LOC100305465 (Histone H2A) in Glycine max

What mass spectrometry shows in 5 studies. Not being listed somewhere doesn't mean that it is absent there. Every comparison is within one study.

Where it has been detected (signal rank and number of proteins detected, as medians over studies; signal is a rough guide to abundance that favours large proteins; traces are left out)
leaf	#330 of 4500 (2 studies, 42 to 620)
alternative protein food	#780 of 4300 (1 study)
radicle	#1300 of 3100 (1 study)
root	#2500 of 5500 (1 study)